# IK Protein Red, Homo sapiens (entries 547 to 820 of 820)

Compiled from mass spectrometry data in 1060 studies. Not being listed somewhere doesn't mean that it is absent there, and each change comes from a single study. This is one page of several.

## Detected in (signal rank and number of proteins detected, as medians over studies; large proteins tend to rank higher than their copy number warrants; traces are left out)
  heart left ventricle  rank 2500 of 5300 (2 studies, 150 to 4900)
  craniopharyngioma  rank 2100 of 3600 (1 study)
  amniotic fluid cells  rank 1800 of 2700 (1 study)
  transplanted colon organoids  rank 2400 of 4700 (1 study)
  ES-2 cells  rank 2400 of 4800 (1 study)
  urothelial tumor cells  rank 2100 of 3700 (1 study)
  iPSC-derived midbrain dopaminergic neurons  rank 2900 of 6800 (2 studies, 1900 to 3900)
  limbal epithelial stem cells  rank 2300 of 4100 (1 study)
  esophagus  rank 2400 of 4600 (4 studies, 520 to 2800)
  pancreas  rank 2800 of 6300 (2 studies, 2300 to 3300)
  monocyte-derived macrophages  rank 2700 of 5700 (4 studies, 2500 to 3200)
  NCI-H292 cells  rank 2800 of 6000 (1 study)
  lung adenocarcinoma cells  rank 3000 of 7100 (2 studies, 730 to 5300)
  cerebellum  rank 2200 of 3800 (2 studies, 2100 to 2300)
  HBEC3-KT cells  rank 2400 of 4600 (1 study)
  hepatocytes  rank 2600 of 5200 (2 studies, 2500 to 2600)
  brain organoids (Homo sapiens with Oropouche virus)  rank 2600 of 5200 (1 study)
  adrenal gland  rank 3000 of 6900 (2 studies, 2900 to 3100)
  HEK293A cells  rank 2400 of 4400 (1 study)
  intestinal organoid monolayers (Homo sapiens with microbial community)  rank 2900 of 6300 (1 study)
  CHLA-266 cells  rank 1900 of 2700 (1 study)
  brainstem organoids  rank 2000 of 3000 (1 study)
  granulosa cells  rank 2600 of 5200 (2 studies, 2500 to 2800)
  dermal fibroblasts  rank 2800 of 5800 (6 studies, 1400 to 4300)
  KGN cells  rank 2400 of 4100 (1 study)
  skull  rank 2700 of 5100 (1 study)
  primary hepatocytes  rank 2700 of 5400 (2 studies, 2200 to 3300)
  synovial fibroblasts  rank 2400 of 4100 (2 studies, 1300 to 3500)
  microglia  rank 3200 of 7200 (1 study)
  liver metastasis  rank 3100 of 7000 (1 study)
  MDA-MB-415 cells  rank 2400 of 4000 (1 study)
  hepatic stellate cells  rank 3000 of 6400 (1 study)
  bronchial epithelial cells  rank 2800 of 5500 (1 study)
  adipose-derived stem cells  rank 2100 of 3100 (1 study)
  cardiac microtissue  rank 2200 of 3300 (1 study)
  liver  rank 2900 of 5800 (6 studies, 2500 to 3800)
  organotypic epidermis  rank 3100 of 6700 (1 study)
  cartilage chondrocytes  rank 2100 of 3100 (1 study)
  exocrine pancreas parenchyma  rank 3000 of 5900 (1 study)
  UPMD2 cells  rank 2200 of 3200 (1 study)
  QH cells  rank 2300 of 3500 (1 study)
  HCC1937 cells  rank 2500 of 4100 (1 study)
  bronchial epithelial cells (Homo sapiens with Severe acute respiratory syndrome-related coronavirus)  rank 2900 of 5400 (1 study)
  KMS-34 cells  rank 2700 of 4700 (1 study)
  lung tumor  rank 3000 of 5700 (4 studies, 2300 to 4800)
  cardiac organoids  rank 2900 of 5200 (2 studies, 2100 to 3700)
  bronchial epithelial cells (Homo sapiens with Severe acute respiratory syndrome coronavirus 2)  rank 2900 of 5400 (1 study)
  brain  rank 3000 of 5500 (2 studies, 2700 to 3200)
  skin  rank 2800 of 5000 (2 studies, 2600 to 3100)
  thoracic aorta  rank 3300 of 6800 (1 study)
  iPSC-derived macrophages  rank 3400 of 7200 (2 studies, 2400 to 4400)
  colon  rank 2700 of 4400 (3 studies, 2500 to 2800)
  blood neutrophils  rank 2700 of 4300 (5 studies, 680 to 2800)
  pelvis bone marrow  rank 3000 of 5500 (1 study)
  mature monocyte-derived dendritic cells (Homo sapiens with human herpesvirus 1)  rank 2500 of 3800 (1 study)
  bile duct  rank 2800 of 4600 (1 study)
  dental pulp stem cells  rank 2700 of 4400 (1 study)
  A1847 cells  rank 2800 of 4400 (1 study)
  jejunal enteroids  rank 3400 of 6700 (1 study)
  pancreatic stroma  rank 3100 of 5300 (1 study)
  cardiac fibroblasts  rank 2600 of 3900 (1 study)
  monocyte-derived mature dendritic cells  rank 2600 of 3800 (1 study)
  kidney  rank 2600 of 3900 (1 study)
  bronchoalveolar lavage fluid  rank 2900 of 4600 (1 study)
  induced hepatocytes  rank 3300 of 5900 (1 study)
  bone marrow mesenchymal stromal cells  rank 3400 of 5800 (1 study)
  IMR-90 cells  rank 3900 of 7500 (1 study)
  colon goblet cells  rank 3700 of 6800 (1 study)
  head and neck squamous cell carcinoma tumor  rank 4300 of 9200 (1 study)
  LX-2 cells  rank 3900 of 7300 (2 studies, 3200 to 4600)
  KURAMOCHI cells  rank 3200 of 5100 (1 study)
  liver spheroids  rank 3600 of 5900 (1 study)
  anterior lens capsule  rank 3400 of 5500 (1 study)
  jejunal enterocytes  rank 3700 of 6200 (1 study)
  CaOV3 cells  rank 3300 of 5000 (1 study)
  intestinal epithelial cell monolayers  rank 3500 of 5500 (1 study)
  jejunal mucosa  rank 3800 of 6400 (1 study)
  kidney cortex  rank 3800 of 6200 (1 study)
  RCC4 cells  rank 3900 of 6300 (1 study)
  myocardium  rank 3900 of 6000 (1 study)
  placenta barrier model  rank 4200 of 7000 (1 study)
  2-cell embryo  rank 4000 of 6100 (1 study)
  left ventricle  rank 4300 of 6700 (2 studies, 4000 to 4600)
  white matter  rank 4700 of 6900 (1 study)

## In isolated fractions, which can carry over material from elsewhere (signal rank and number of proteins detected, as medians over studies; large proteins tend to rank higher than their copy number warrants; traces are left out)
  Huh7 cells, nucleus  rank 170 of 4200 (1 study)
  U2OS cells, chromatin  rank 260 of 3600 (2 studies, 180 to 330)
  HEK293F cells, nucleus  rank 340 of 5100 (1 study)
  RPE1 cells, chromatin  rank 320 of 4600 (1 study)
  SU-DHL-5 cells, chromatin  rank 290 of 3400 (1 study)
  HAP1 cells, nucleus  rank 270 of 2400 (1 study)
  Jurkat cells, nucleus  rank 300 of 1900 (1 study)
  HCT116 cells, nucleus  rank 390 of 2700 (3 studies, 380 to 1200)
  HEK293 cells, chromatin  rank 520 of 4500 (1 study)
  KBM-7 cells, chromatin  rank 470 of 3200 (1 study)
  HEK293 cells, Sarkosyl-soluble fraction  rank 490 of 3300 (1 study)
  fibroblasts, nucleus (Homo sapiens with Murine respirovirus)  rank 710 of 6600 (1 study)
  REH cells, nucleus  rank 320 of 1400 (1 study)
  foreskin fibroblasts, nucleus  rank 600 of 4500 (1 study)
  fibroblasts, nucleus  rank 750 of 6600 (1 study)
  BEAS-2B cells, nucleus  rank 560 of 3600 (1 study)
  KU812 cells, RNA-binding proteome  rank 350 of 1400 (1 study)
  HEK293T cells, gel filtration complex fractions  rank 390 of 1500 (1 study)
  HEK293 cells, nucleoplasm  rank 610 of 3700 (2 studies, 430 to 790)
  U2OS cells, nucleus  rank 490 of 2300 (2 studies, 460 to 520)
  HEK293T cells, microsomes  rank 870 of 6400 (1 study)
  K562 cells, NP-40-soluble fraction  rank 880 of 5400 (1 study)
  MDA-MB-231 cells, nucleus  rank 880 of 4600 (1 study)
  colorectal cancer cell lines, culture medium  rank 880 of 4100 (1 study)
  myotubes, culture medium  rank 710 of 2500 (1 study)
  BLaER1 cells, chromatin  rank 1000 of 4800 (1 study)
  pancreatic cancer cell lines, culture medium  rank 980 of 4100 (1 study)
  kidney organoids, extracellular matrix  rank 980 of 3500 (1 study)
  lung cancer cell lines, culture medium  rank 1100 of 4100 (1 study)
  cancer-associated fibroblasts, culture medium  rank 1100 of 4100 (1 study)
  glioblastoma cells, mitochondria-associated membranes  rank 1500 of 7500 (1 study)
  naive pluripotent stem cells, chromatin  rank 1500 of 5600 (1 study)
  iPSC-derived cardiac fibroblast matrix, decellularized extracellular matrix  rank 1600 of 5700 (1 study)

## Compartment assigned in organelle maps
  nucleus  U2OS cells, NCI-H1568 cells, NCI-H1975 cells, NCI-H2009 cells, NCI-H727 cells, Flp-In 293 cells, HEK293 cells, SGBS preadipocytes, THP-1 cells, iNeurons, CFBE41o- cells

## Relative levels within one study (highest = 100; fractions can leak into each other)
  embryoid bodies 100, induced pluripotent stem cells 85, foreskin fibroblasts 54
  induced pluripotent stem cells 100, iPSC-derived endothelial cells 34, HUVEC 27
  AsPC-1 cells 100, MIA PaCa-2 cells 65, PANC-1 cells 61, Panc 10.05 cells 58, down to SW1990 cells 42
  fractions of neural stem cells: nucleus 100, whole 34, cytosol 18
  fractions of HEK293T cells: whole 100, microsomes 66, REEP5-positive ER membrane vesicles 45
  fractions of HEK293T cells: microsomes 100, whole 91, SEC61b-positive ER membrane vesicles 49

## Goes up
  human A549 cells; NS1 G184R vs NS1 G184 virus (F103/M106 background): 1.7x (n=6)
  human A549 cells; NS1 G184R vs NS1 G184 virus (dsRNA-binding mutant, F103/M106 background): 1.7x (n=6)
  primary human brain astrocytes cultured from healthy cortical tissue; SARS-CoV-2 infection vs mock: 1.3x (n=3)
  primary human brain astrocytes cultured from healthy cortical tissue; HIV-1 and SARS-CoV-2 co-infection vs mock: 1.4x (n=3)
  surgically resected breast tissue from patients with triple-negative breast cancer; triple-negative breast tumor vs matched adjacent non-tumor tissue: 1.9x (n=9)
  human BT-549 breast cancer cells vs human MCF-10A breast epithelial cells; BT-549 triple-negative breast cancer cells vs non-tumorigenic MCF-10A cells: 1.7x (n=9)
  colon tissue from colorectal cancer patients; colorectal cancer tumor vs adjacent normal tissue: 1.6x (n=45)
  cytosolic fraction of human HEK293 cells; MG132 vs untreated, in wild type: 1.7x (n=3)
  human HT-29 colorectal adenocarcinoma cells; 50 µM mitragynine (24 h) vs DMSO vehicle: 1.6x (n=5)
  human induced pluripotent stem cells 201B7 vs human dermal fibroblasts HDF1388 in culture; iPSC 201B7 vs parental dermal fibroblasts: 3.2x (n=3)
  human Ff-I01 iPSCs differentiated into hepatocyte-like cells in 2D culture; day 7 of differentiation vs day 0 iPSCs: 1.8x (n=3)
  human Ff-I01 iPSCs differentiated into hepatocyte-like cells in 2D culture; day 9 of differentiation vs day 0 iPSCs: 1.5x (n=3)
  liver tissue from patients with hepatocellular carcinoma; hepatocellular carcinoma tumor vs adjacent non-tumor tissue: 2.7x (n=124)
  human SW620 colorectal cancer cells; oxaliplatin vs untreated, both with OGT knockdown: 3.9x (n=3)

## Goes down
  human 22Rv1 prostate cancer cells; PeS-9 (4 µM, 48 h) vs DMSO vehicle: 1.5x (n=3)
  human A549 lung carcinoma cells (lysate); actinomycin D + nutlin-3a vs untreated: 3.2x (n=3)
  human A549 cells; PR8 virus with NS1 F103/M106 infection vs mock: 1.7x (n=6)
  human A549 lung carcinoma cells; 4 Gy ionizing radiation vs unirradiated, both PRDX6 knockdown: 1.8x (n=3)
  human A549 lung carcinoma cells; PRDX6 knockdown vs control siRNA, both with 4 Gy ionizing radiation: 2x (n=3)
  human A549-ACE2 cells; SARS-CoV-2 infection (24 h) vs uninfected: 1.4x (n=2)
  human ASC/TERT1 adipose-derived mesenchymal stem cells carrying an empty vector; osteogenic induction for 14 days vs growth medium (day 0), mock control cells: 1.8x (n=3)
  primary B cells isolated from human peripheral blood and cultured; EBV infection (14 days) vs uninfected: 1.3x (n=3)
  brain organoids derived from human induced pluripotent stem cells; prototypic OROV BeAn infection vs mock: 2.7x (n=3)
  brain organoids derived from human induced pluripotent stem cells; novel reassortant OROV infection vs mock: 2.4x (n=3)
  human Calu-3 cells; SARS-CoV-2 infection (24 h) vs mock: 1.4x (n=3)
  human cerebral organoids derived from stem cells; day 70 vs day 0 of differentiation: 1.4x (n=4)
  human cerebral organoids derived from stem cells; day 120 vs day 0 of differentiation: 1.5x (n=4)
  10-week cortical organoids differentiated from human induced pluripotent stem cells vs human induced pluripotent stem cells (UCLiOO017-A-1 line); cortical organoids (BrainPhys medium) vs undifferentiated iPSCs: 15x (n=3)
  urea-soluble insoluble fraction of human HEK293 cells transfected with huntingtin exon 1 constructs; Httex1 72Q vs Httex1 16Q: 2x (n=3)
  human HEK293 cells; cycloheximide (100 µg/ml, 24 h) vs DMSO: 1.3x (n=3)
  human induced pluripotent stem cells undergoing hepatogenic differentiation; day 12 of hepatogenic differentiation vs day 0 undifferentiated: 2.6x (n=4)
  human HFFF-TERT telomerase-immortalised foreskin fibroblasts; MVA infection (12 h) vs mock-infected: 1.3x (n=2)
  human HT-1080 fibrosarcoma cells; miR-940 overexpression vs control pre-miR transfection: 1.5x (n=4)
  human hTERT RPE-1 retinal pigment epithelial cells; ionizing radiation-induced senescence vs proliferating cells: 2.4x (n=4)
  human imBMEP-A immortalized bone marrow erythroid progenitor cells; day 7 vs day 0 of differentiation: 3.2x (n=8)
  proliferative early-passage human IMR90 lung fibroblasts; Inflachromene (5 days) vs untreated: 1.8x (n=3)
  H9 human embryonic stem cells differentiating into induced neurons by NGN2 induction; day 2 vs day 0 of neuronal differentiation: 1.4x (n=2)
  H9 human embryonic stem cells differentiating into induced neurons by NGN2 induction; day 8 vs day 0 of neuronal differentiation: 1.6x (n=2)
  H9 human embryonic stem cells differentiating into induced neurons by NGN2 induction; day 10 vs day 0 of neuronal differentiation: 1.5x (n=2)
  human iPSC-derived cells carrying doxycycline-inducible NGN2, cultured feeder-free; day 7 of neuronal induction vs undifferentiated iPSCs: 1.9x (n=3)
  human iPSC-derived cells carrying doxycycline-inducible NGN2, cultured feeder-free; day 14 of neuronal induction vs undifferentiated iPSCs: 2.2x (n=3)
  human iPSC-derived cardiomyocytes; day 60 vs day 5 of maturation, wild type: 4.5x (n=3)
  human iPSC-derived cardiomyocytes; day 60 vs day 5 of maturation, cTnC D65A mutant: 4.7x (n=3)
  human iPSC-derived endothelial cells vs human induced pluripotent stem cells; iPSC-derived endothelial cells (day 21) vs undifferentiated iPSCs: 2.7x (n=3)
  human KOLF2.1J iPSCs differentiated into neurons in culture; day 10 of neuronal differentiation vs undifferentiated iPSCs: 1.9x (n=5)
  human KOLF2.1J iPSCs differentiated into neurons in culture; day 14 of neuronal differentiation vs undifferentiated iPSCs: 2.4x (n=5)
  human KOLF2.1J iPSCs differentiated into neurons in culture; day 21 of neuronal differentiation vs undifferentiated iPSCs: 3x (n=5)
  human KOLF2.1J iPSCs differentiated into neurons in culture; day 28 of neuronal differentiation vs undifferentiated iPSCs: 4.1x (n=5)
  human iPSC-derived (KOLF2.1J) neurons differentiated for 21 days; HSV-1 (MOI 0.1, 5 days) vs mock infection: 1.8x (n=3)
  human iPSC-derived (KOLF2.1J) neurons differentiated for 21 days; HSV-1 (MOI 1, 5 days) vs mock infection: 1.5x (n=3)
  human iPSC-derived (KOLF2.1J) neurons differentiated for 21 days; HSV-1 (MOI 5, 5 days) vs mock infection: 1.8x (n=3)
  human Ff-I01 iPSCs differentiated into hepatocyte-like cells in 2D culture; day 21 of differentiation vs day 0 iPSCs: 1.6x (n=3)
  NP-40-soluble proteins of human K562 cells; heat shock (0 h recovery) vs mock shock: 1.4x (n=3)
  lysosomes isolated by Lyso-IP from human K562 CRISPRi cells (total lysosomal extract); ATP6V1E1 knockdown vs non-targeting control: 1.8x (n=3)
  human LNCaP prostate cancer cells vs human RWPE-1 benign prostate epithelial cells; LNCaP prostate cancer cells vs benign RWPE-1 cells, both in MEM: 1.7x (n=3)
  human MCF-7 breast cancer cells FACS-sorted from 3D spheroids; co-culture with neural progenitor cells vs spheroids alone: 1.3x (n=4)
  human MCF7 breast cancer cells; long-term estrogen deprivation vs parental regular medium: 1.6x (n=3)
  human MDA-MB-231 breast cancer cells; palbociclib (7 days) vs DMSO, in serum-containing medium: 2.2x (n=2)
  human MDA-MB-231 breast cancer cells; palbociclib (7 days) vs DMSO, serum-free medium for the last 24 h: 1.8x (n=3)
  human MDA-MB-435 cells; CPYPP (10 µM, 24 h) vs untreated: 2.4x (n=2)
  pancreatic cells differentiated in vitro from human embryonic stem cell line HUES8; day 59 duct-like organoids vs day 13 pancreatic progenitors: 1.3x (n=3)
  human PaTu-8902 pancreatic cancer cells; 5 uM brequinar (7 days) vs DMSO: 1.4x (n=3)
  human PC3 prostate cancer cells vs human RWPE-1 benign prostate epithelial cells; PC3 prostate cancer cells vs benign RWPE-1 cells, both in MEM: 1.8x (n=3)
  human ReNcell neural stem cells differentiated into neurons; day 8 vs day 0 of neuronal induction, 2D culture: 1.5x (n=2)
  human ReNcell neural stem cells differentiated into neurons; day 18 vs day 0 of neuronal induction, 2D culture: 2.1x (n=2)
  human ReNcell neural stem cells differentiated into neurons; day 3 vs day 0 of neuronal induction, 3D culture: 1.4x (n=2)
  human ReNcell neural stem cells differentiated into neurons; day 8 vs day 0 of neuronal induction, 3D culture: 1.6x (n=2)
  human ReNcell neural stem cells differentiated into neurons; day 18 vs day 0 of neuronal induction, 3D culture: 1.7x (n=2)
  human RPE1 cells arrested in G1 with palbociclib; palbociclib 6 days vs 2 days: 1.4x (n=3)
  human RPE1 cells arrested in G1 with palbociclib; palbociclib alone (enlarged) vs palbociclib plus Torin1 for 6 days: 1.4x (n=3)
  human RPE1 cells arrested in G1 with palbociclib; enlarged cells vs contact-inhibited cells, both in palbociclib for 6 days: 1.4x (n=3)
  human THP-1 cells; Semliki Forest virus infection vs mock: 1.5x (n=4)
  human U937 promonocytic cells; DON plus prostratin vs untreated: 1.3x (n=3)
  human WI-38 fibroblast cells; aging vs control: 2.3x

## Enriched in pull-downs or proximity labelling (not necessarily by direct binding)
  anti-HA pull-downs from human A375 melanoma cells; HA-EDEM2 pull-down vs empty vector pull-down: 7.6x (n=3)
  streptavidin pull-downs of biotinylated proteins from human AD-293 cells transiently expressing BirA* fusions, grown with biotin; BirA*-TLK2 pull-down vs BirA* alone: 2.7x (n=9)
  immunoprecipitates from human chronic lymphocytic leukemia cells vs immunoprecipitates from human B-cell lysates; TCL1A antibody pull-down vs IgG isotype control: quantified only in CLL TCL1A IP (n=3)
  immunoprecipitates from cultured human cells carrying a control Renilla sgRNA; DHX15 pull-down vs control IgG: 19x (n=3)
  streptavidin pull-downs of biotinylated proteins from fixed human cultured cells; XIST RNA FISH+ labeling vs control: 2.8x (n=3)
  streptavidin bead pull-downs from lysates of differentiated human KM571 muscle cells; tcDNA TSB-T3 pull-down vs beads alone: quantified only in tcDNA TSB-T3 (n=3)
  anti-FLAG pull-downs from human DU145 cells; SpCas9-Flag pull-down vs negative control pull-down: 2.6x (n=3)
  BioID streptavidin pull-downs of BirA*-ARGLU1 from human Flp-In T-REx 293 cells vs streptavidin pull-downs of BirA* control from human Flp-In T-REx 293 cells; BirA*-ARGLU1 pull-down vs BirA* alone, both vehicle-treated: 49x (n=2)
  streptavidin pull-downs of biotinylated proteins from human HAP1 cells; TurboID-PARP7 pull-down vs parental cells without TurboID: quantified only in TurboID-PARP7 (n=3)
  streptavidin pull-downs of biotinylated nuclear proteins from human HCT116 cells; RBM42-APEX2 pull-down vs parental control without APEX2, untreated: quantified only in RBM42-APEX2 untreated (n=3)
  streptavidin pull-downs of biotinylated nuclear proteins from human HCT116 cells; RBM42-APEX2 pull-down vs parental control without APEX2, both etoposide-treated: quantified only in RBM42-APEX2 etoposide (n=3)
  streptavidin pull-downs from human HCT116 cells; ZC3H4-TurboID pull-down vs wild-type control pull-down: 2.8x (n=5)
  proximity-labelled proteins in human Flp-In T-REx 293 UPF3B knockout cells; TurboID-UPF3B wild type vs TurboID control: 2.6x (n=3)
  APEX proximity-labelling streptavidin pull-downs from human HEK293 cells expressing mu-opioid receptor; EYA4-APEX vs cytosolic APEX: 7.2x (n=3)
  streptavidin pull-downs of biotinylated proteins from human HEK293 Flp-In T-REx cells expressing FLAG-TurboID constructs; full-length RNPS1-TurboID vs NLS-TurboID control: 8.7x (n=4)
  streptavidin pull-downs of biotinylated proteins from human HEK293 Flp-In T-REx cells expressing FLAG-TurboID constructs; RNPS1 C-terminal deletion-TurboID vs NLS-TurboID control: 3.4x (n=4)
  streptavidin pull-downs of biotinylated proteins from human HEK293 Flp-In T-REx cells expressing FLAG-TurboID constructs; RNPS1 RRM-TurboID vs NLS-TurboID control: 2.3x (n=4)
  streptavidin pull-downs of biotinylated proteins from human HEK293 Flp-In T-REx cells expressing Myc-UltraID constructs; full-length RNPS1-UltraID vs NLS-UltraID control: 15x (n=4)
  streptavidin pull-downs from human HEK293 cells; EHMT2-BirA*Flag pull-down vs BirA*Flag alone: 11x (n=3)
  streptavidin pull-downs from human HEK293 cells; BirA*Flag-tLT330 pull-down vs BirA*Flag alone: 3.2x (n=3)
  streptavidin pull-downs from human HEK293 cells; tLT330-BirA*Flag pull-down vs BirA*Flag alone: 5.1x (n=3)
  streptavidin pull-downs from human HEK-293 cells expressing AP-ubiquitin and BirA constructs; BirA-RAD18 vs BirA control, both UV-exposed with biotin: 2.3x (n=3)
  human 293T cells; organic solvent extraction followed by Ti4+-IMAC capture vs total cell lysate: 16x (n=3)
  human 293T cells; organic solvent extraction of cross-linked nucleic acid-protein complexes vs total cell lysate: 4.7x (n=3)
  streptavidin pull-downs from human HEK293T cells expressing TurboID, treated with biotin; TurboID-FOXQ1 pull-down vs TurboID alone: 2.9x (n=4)
  BioID streptavidin pull-downs from human HEK293T cells; TRMT112-BirA* pull-down vs eGFP-BirA*: 2.4x (n=5)
  streptavidin bead pull-downs from lysate of human INA-6 myeloma cells; probe BG135 pull-down vs control beads: 33x (n=3)
  ChIP pull-downs of crosslinked chromatin from human Jurkat cells; MYB ChIP vs IgG ChIP, both dTAG-treated: 2.1x (n=4)
  co-immunoprecipitations from nuclear fractions of human LNCaP-AR cells; anti-BAF155 pull-down vs rabbit IgG control: quantified only in BAF155 LNCaP-AR (n=2)
  anti-Flag BAR pull-downs from human MCF7-Tet-Off cells with inducible ERα-Flag; ERα-Flag BAR without doxycycline vs with doxycycline (ERα-Flag silenced): 9.9x (n=3)
  BAR pull-downs from human MCF7 cells; ERα BAR vs no-primary-antibody control: 17x (n=3)
  anti-GFP pull-downs from human MDA-MB-231 cells expressing SRSF7-GFP vs anti-GFP pull-downs from human MDA-MB-231 cells expressing GFP; SRSF7-GFP pull-down vs GFP alone, both with DMSO-free untreated cells: 5.4x (n=4)
  streptavidin pull-downs of biotinylated proteins from human MRC-5/hTERT lung fibroblasts expressing TurboID fusions; IRF9-TurboID vs TurboID-GFP, both with IFN-α2 for 20 min: 2.7x (n=3)
  streptavidin pull-downs of biotinylated proteins from human MRC-5/hTERT lung fibroblasts expressing TurboID fusions; IRF9-TurboID vs TurboID-GFP, both with IFN-α2 for 120 min: 11x (n=3)
  anti-HA immunoprecipitates from thymidine-synchronized S-phase human MV4-11 cells; HA-AURORA A pull-down vs empty vector control: quantified only in AURKA bait (n=2)
  anti-HA immunoprecipitates from thymidine-synchronized S-phase human MV4-11 cells; HA-AURORA A pull-down vs empty vector control, both with RNase treatment: quantified only in AURKA bait +RNase (n=2)
  co-immunoprecipitations from nuclear fractions of human NCI-H660 cells; anti-BAF155 pull-down vs rabbit IgG control: quantified only in BAF155 H660 (n=3)
  RIME pull-downs from human OCI-Ly7 lymphoma cells; anti-PCGF6 pull-down vs rabbit IgG, DMSO-treated cells: 2.9x (n=4)
  pull-downs from nuclear and chromatin lysates of human THP-1 cells; CDK11 pull-down vs rabbit IgG, DMSO-treated cells: quantified only in CDK11 DMSO (n=3)
  pull-downs from nuclear and chromatin lysates of human THP-1 cells; CDK11 pull-down vs rabbit IgG, OTS964-treated cells: quantified only in CDK11 OTS964 (n=3)
  Ni-NTA pull-downs of RNF4-TULIP2 constructs from human U2OS cells; RNF4-TULIP2 pull-down vs RNF4-TULIP2-ΔGG pull-down: quantified only in RNF4-TULIP2 (n=2)
  streptavidin pull-downs from human U2OS Flp-In T-REx cells expressing TurboID fusions, induced with tetracycline for 24 h; TurboID-TAp53β pull-down vs TurboID alone: 4.6x (n=3)
  streptavidin pull-downs from human U2OS Flp-In T-REx cells expressing TurboID fusions, induced with tetracycline for 24 h; TurboID-Δ133p53α pull-down vs TurboID alone: 3.2x (n=3)
  streptavidin pull-downs from human U2OS Flp-In T-REx cells expressing TurboID fusions, induced with tetracycline for 24 h; TurboID-Δ133p53β pull-down vs TurboID alone: 2.6x (n=3)
  streptavidin pull-downs from human U2OS Flp-In T-REx cells expressing TurboID fusions, induced with tetracycline for 24 h; TurboID-Δ40p53α pull-down vs TurboID alone: 5x (n=3)
  immunoprecipitates from human U2OS cells; MCL1 pull-down vs control IgG, in control siRNA cells: 2.4x (n=3)

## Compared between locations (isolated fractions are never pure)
  Homo sapiens; primary adipocytes vs stromal vascular fraction: 3.8x lower (n=7)
  Homo sapiens CD4+ T cells; nucleus vs cytosol, resting cells: 6.8x higher (n=3)
  cortical brain tissue of healthy adult humans; isolated cerebral vessels vs bulk cortical tissue: 6.1x higher (n=4)
  Homo sapiens cultured cells; nucleus vs cytoplasm in mock-infected cells: 43x higher (n=4)
  Homo sapiens; fibroblasts vs iPSCs: 1.6x lower (n=3)
  Homo sapiens; foreskin fibroblasts vs H9 embryonic stem cells: 1.4x lower (n=3)
  Homo sapiens; foreskin fibroblasts vs HS980 embryonic stem cells: 1.4x lower (n=3)
  Homo sapiens foreskin fibroblasts; nuclear vs cytoplasmic fraction, mock-infected: 13x higher (n=3)
  Homo sapiens HEK293F cells; nuclear fraction vs cytoplasmic fraction: 40x higher (n=4)
  Homo sapiens; Huh-7 Lunet hepatoma cells vs HEK293 cells: 2.4x lower (n=4)
  Homo sapiens; HUVECs vs iPSCs: 3.1x lower (n=3)
  Homo sapiens iPSC-derived cortical neurons; neurites vs somata, wild-type ZNF804A: 2.8x lower (n=5)
  Homo sapiens; KURAMOCHI vs OVSAHO cells: 1.8x lower (n=6)
  Homo sapiens; KURAMOCHI vs NIHOVCAR3 cells: 1.8x lower (n=6)
  sorted cells of the IDH1-mutant astrocytoma-derived line LGG275 after growth factor withdrawal; CD44-negative GLAST-negative oligodendrocyte-like cells vs CD44-positive GLAST-positive astrocyte-like cells: 1.6x higher (n=3)
  Homo sapiens; MCF-7 vs HEK293 cells: 1.9x lower (n=3)
  human neural stem cells; nucleus vs whole cell input: 2.9x higher (n=4)
  human neural stem cells; nucleus vs cytosol: 4.9x higher (n=4)
  Homo sapiens; stroma vs tumor epithelium: 1.6x higher (n=15)
  Homo sapiens; RKO cells vs iPSCs: 1.3x lower (n=3)
  Homo sapiens; SCC-25 cells vs HSC-6 cells: 1.9x lower (n=3)
  Homo sapiens; whole adipose tissue vs stromal vascular fraction: 2.1x lower (n=7)

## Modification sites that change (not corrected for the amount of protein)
  K137 acetylation (Q13123): human HAP1 cells; MS-275 (3 µM, 24 h) vs untreated: 1.3x lower (n=3)
  K137 acetylation (Q13123): human HAP1 cells; HDAC3 knockout with catalytically inactive HDAC3 vs wild type: 1.4x higher (n=3)
  S417 phosphorylation (Q13123): human BL-2 Burkitt lymphoma cells; 30 min anti-IgM stimulation vs unstimulated, both with DMSO solvent: 1.9x higher (n=2)
  S417 phosphorylation (Q13123): human PANC-1 pancreatic carcinoma cells; vvDD-IL2 vaccinia virus infection vs mock: 2.1x higher (n=4)
  S460 phosphorylation (Q13123): differentiated human SGBS adipocytes at day 12; 2 µM rosiglitazone vs solvent control: 5.8x higher (n=4)
  S460 phosphorylation (Q13123): differentiated human SGBS adipocytes at day 12 vs human SGBS preadipocytes; differentiated adipocytes (solvent) vs preadipocytes: 3.9x lower (n=4)
  S6 phosphorylation (Q13123): human SW-480 colorectal adenocarcinoma cells; LB-100 (4 µM, 12 h) vs untreated: 3.3x higher (n=4)
  Y114 phosphotyrosine (Q13123): human TMD8 lymphoma cells expressing BTK; pirtobrutinib vs DMSO in BTK L528W cells: 1.4x higher (n=3)